# Escherichia coli narQ, Nitrate/nitrite sensor protein NarQ

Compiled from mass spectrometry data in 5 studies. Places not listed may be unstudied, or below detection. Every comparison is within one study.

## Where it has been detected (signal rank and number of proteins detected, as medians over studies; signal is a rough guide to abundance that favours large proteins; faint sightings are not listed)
• biofilm: no. 1100 of 2400 (1 study)
• cultured cells: no. 1400 of 2100 (1 study)

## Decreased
• aerobic vs anaerobic growth, wild type [uropathogenic Escherichia coli CFT073 cells grown in MOPS glucose minimal medium]: 3.2× (n=3)
• aerobic vs anaerobic growth, wild type [Escherichia coli K-12 MG1655 cells grown in MOPS glucose minimal medium]: 2× (n=3)
• lon E240K suppressor vs rnpA49 parent, both at 30 C [Escherichia coli K-12 MG1655 cultures]: 1.7× (n=2)
• 5x rnpA49 amplification vs rnpA49 parent, both at 30 C [Escherichia coli K-12 MG1655 cultures]: 1.5× (n=2)
• corramycin (0.125x MIC) vs DMSO [Escherichia coli ATCC 25922 cells grown in LB to early stationary phase]: quantified only in DMSO control (n=4)